ribC Riboflavin synthase in Helicobacter pylori [Q9ZJ35]

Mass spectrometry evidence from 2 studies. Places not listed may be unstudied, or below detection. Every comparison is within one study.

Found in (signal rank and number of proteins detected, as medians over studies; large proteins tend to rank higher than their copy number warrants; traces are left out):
cultured cells | no. 700 of 1900 (2 studies, 440 to 960)

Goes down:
trypsin shaving vs no trypsin, 10 min, unfixed cells — shaving supernatant of live Helicobacter pylori strain J99 cells — 2-fold (n=4)
trypsin shaving vs no trypsin, 20 min, unfixed cells — shaving supernatant of live Helicobacter pylori strain J99 cells — 2.3-fold (n=4)
trypsin shaving vs no trypsin, 30 min, unfixed cells — shaving supernatant of live Helicobacter pylori strain J99 cells — 2.1-fold (n=4)